Plasmodium falciparum PF3D7_1216400 (Uncharacterized protein)

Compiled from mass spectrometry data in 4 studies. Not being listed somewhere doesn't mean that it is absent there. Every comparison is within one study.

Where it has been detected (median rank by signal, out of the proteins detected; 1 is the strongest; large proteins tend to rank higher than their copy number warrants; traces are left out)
gametocytes | #1900 of 4300 (1 study)
cultured cells | #2200 of 3800 (2 studies, 2100 to 2300)
asexual blood stage (Plasmodium falciparum with Homo sapiens) | #3700 of 5900 (1 study)

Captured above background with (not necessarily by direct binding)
streptavidin pull-downs from Plasmodium falciparum 3D7 blood-stage parasites expressing 2xFKBP-PfVAP and FRB-miniTurbo | rapalog-induced miniTurbo recruitment to PfVAP vs no rapalog | 2.9-fold (n=3)